SLC22A12 Solute carrier family 22 member 12, Homo sapiens

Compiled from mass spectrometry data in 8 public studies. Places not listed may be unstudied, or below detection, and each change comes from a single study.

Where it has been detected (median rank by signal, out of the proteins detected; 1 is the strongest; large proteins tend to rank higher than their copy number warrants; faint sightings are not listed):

kidney cortex [no. 1100 of 4600 (2 studies, 980 to 1200)]
kidney [no. 1700 of 4200 (4 studies, 1500 to 2800)]
kidney tubulointerstitium [no. 2300 of 6800 (1 study)]
kidney tubules [no. 2500 of 5000 (1 study)]